# NCU03893 (Short-chain dehydrogenase/reductase SDR) in Neurospora crassa

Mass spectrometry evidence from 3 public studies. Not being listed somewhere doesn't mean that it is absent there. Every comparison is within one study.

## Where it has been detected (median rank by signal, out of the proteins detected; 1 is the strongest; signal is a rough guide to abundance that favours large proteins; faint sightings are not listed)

  conidia — rank 600 of 3600 (1 study)
  cultured cells — rank 630 of 3200 (2 studies, 380 to 880)
  mycelium — rank 690 of 3600 (1 study)